## Patl1 – Protein PAT1 homolog 1 in Rattus norvegicus [B5DF93]

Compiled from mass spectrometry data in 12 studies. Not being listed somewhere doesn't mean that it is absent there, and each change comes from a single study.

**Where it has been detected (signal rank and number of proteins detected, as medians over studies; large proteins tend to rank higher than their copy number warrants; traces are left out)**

INS-1 832/13 cells — rank 1700 of 3200 (1 study)
cardiomyocytes — rank 2600 of 5500 (1 study)
NR8383 cells — rank 3400 of 6000 (1 study)
heart — rank 3600 of 6500 (2 studies, 3200 to 4000)
Sertoli cells — rank 2900 of 4400 (1 study)
primitive heart tube — rank 3900 of 7100 (1 study)
INS-1E cells — rank 5400 of 10000 (1 study)
hippocampus — rank 4400 of 6400 (2 studies, 3200 to 5500)
heart primordium — rank 4700 of 7200 (1 study)
frontal cortex — rank 4600 of 6700 (1 study)

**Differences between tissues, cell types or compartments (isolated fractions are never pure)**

membrane fraction vs total lysate, in Rattus norvegicus INS-1E cells: 2.4-fold lower (n=3)

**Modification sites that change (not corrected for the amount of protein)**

S179 phosphorylation (B5DF93): hyperosmotic stress vs untreated, in differentiated rat L6 myotubes: 2-fold higher (n=3)
S184 phosphorylation (B5DF93): hyperosmotic stress vs untreated, in differentiated rat L6 myotubes: 2-fold higher (n=3)